LOC100817922, Glutamine synthetase in Glycine max [A0A0R4J3P1]

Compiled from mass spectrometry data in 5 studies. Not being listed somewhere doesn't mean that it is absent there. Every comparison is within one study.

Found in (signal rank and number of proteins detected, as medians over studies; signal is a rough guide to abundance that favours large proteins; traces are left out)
* root	rank 480 of 5500 (1 study)
* tofu	rank 260 of 1300 (1 study)
* miso (microbial community with Glycine max)	rank 280 of 1200 (1 study)
* tempeh (microbial community with Glycine max)	rank 270 of 1100 (1 study)
* alternative protein food	rank 1200 of 4300 (1 study)
* seed	rank 1100 of 3500 (1 study)
* radicle	rank 1000 of 3100 (1 study)